Usp9x ubiquitinyl hydrolase 1 in Rattus norvegicus

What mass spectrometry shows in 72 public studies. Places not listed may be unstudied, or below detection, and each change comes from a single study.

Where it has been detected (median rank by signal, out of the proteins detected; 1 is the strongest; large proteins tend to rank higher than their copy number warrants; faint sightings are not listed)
neurointermediate lobe of pituitary: no. 120 of 7400 (2 studies, 89 to 160)
medial prefrontal cortex: no. 290 of 4500 (1 study)
medial amygdala: no. 410 of 4500 (1 study)
primitive heart tube: no. 540 of 7100 (1 study)
heart primordium: no. 590 of 7200 (1 study)
frontal cortex: no. 550 of 5800 (2 studies, 230 to 870)
hippocampus: no. 530 of 4200 (10 studies, middle half 290 to 910)
cardiac fibroblasts: no. 440 of 2800 (1 study)
cortical neurons: no. 490 of 3300 (2 studies, 350 to 630)
spermatocytes: no. 630 of 4300 (1 study)
spinal cord: no. 790 of 6700 (2 studies, 620 to 960)
cardiomyocytes: no. 650 of 4000 (3 studies, 560 to 1500)
Sertoli cells: no. 690 of 4400 (1 study)
neocortex: no. 600 of 3300 (1 study)
spermatids: no. 800 of 4200 (1 study)
left atrium: no. 950 of 5600 (1 study)
blood: no. 470 of 1400 (1 study)
right atrium: no. 980 of 5700 (1 study)
brain: no. 820 of 3900 (3 studies, 630 to 1300)
prostate: no. 810 of 3900 (1 study)
biotube graft: no. 530 of 1600 (1 study)
astrocytes: no. 830 of 3700 (1 study)
INS-1E cells: no. 1100 of 6300 (2 studies, 740 to 1400)
cerebral cortex: no. 900 of 3900 (1 study)
right ventricle: no. 1100 of 5300 (1 study)
left ventricle: no. 1200 of 5400 (1 study)
oligodendrocyte precursor cells: no. 940 of 3400 (1 study)
cardiomyocyte-neuron co-culture: no. 820 of 2500 (1 study)
INS-1 cells: no. 1300 of 5000 (1 study)
cultured neuronal cells: no. 1400 of 6300 (1 study)
RCS cells: no. 1100 of 3400 (1 study)
submandibular gland: no. 1300 of 4700 (1 study)
nucleus accumbens: no. 1500 of 5900 (2 studies, 670 to 2400)
PC12 cells: no. 1200 of 3700 (2 studies, 1200 to 1300)
heart left ventricle: no. 1200 of 3300 (4 studies, 420 to 1800)
trigeminal ganglion: no. 1500 of 4800 (1 study)
cerebellum molecular layer: no. 1600 of 5100 (1 study)
ovary: no. 1100 of 2400 (1 study)
lung: no. 2000 of 7600 (2 studies, 1500 to 2500)
cerebellar white matter: no. 1600 of 4900 (1 study)
NR8383 cells: no. 1800 of 6000 (1 study)
liver: no. 1500 of 3900 (6 studies, 310 to 2100)
kidney: no. 2100 of 7300 (3 studies, 1400 to 2600)
heart: no. 1700 of 4500 (6 studies, 440 to 2000)
glomerulus: no. 2100 of 6200 (1 study)
thymus: no. 1700 of 3800 (1 study)
bone marrow mesenchymal stromal cells: no. 2500 of 7300 (1 study)
skeletal muscle: no. 1800 of 3400 (1 study)
testis: no. 2100 of 4400 (2 studies)
kidney tubules: no. 2600 of 5900 (1 study)
R28 cells: no. 2500 of 4200 (1 study)

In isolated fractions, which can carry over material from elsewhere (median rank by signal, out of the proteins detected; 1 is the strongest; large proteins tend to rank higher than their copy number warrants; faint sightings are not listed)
L6 myoblasts, membranes: no. 310 of 6200 (1 study)
frontal cortex, synaptosomes: no. 350 of 6700 (1 study)
hippocampus, synaptoneurosomes: no. 500 of 3800 (1 study)
INS-1E cells, cytoplasm: no. 790 of 6800 (1 study)

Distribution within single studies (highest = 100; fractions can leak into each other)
fractions of INS-1E cells: cytoplasm 100, whole 38, nucleus 13, membranes 4

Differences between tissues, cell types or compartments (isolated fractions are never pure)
Rattus norvegicus INS-1E cells | cytoplasm vs total lysate | 2.1× higher (n=3)
Rattus norvegicus INS-1E cells | membrane fraction vs total lysate | 11× lower (n=3)
Rattus norvegicus INS-1E cells | nucleus vs total lysate | 2.9× lower (n=3)
Rattus norvegicus | leg muscle vs kidney | 1.5× higher (n=4)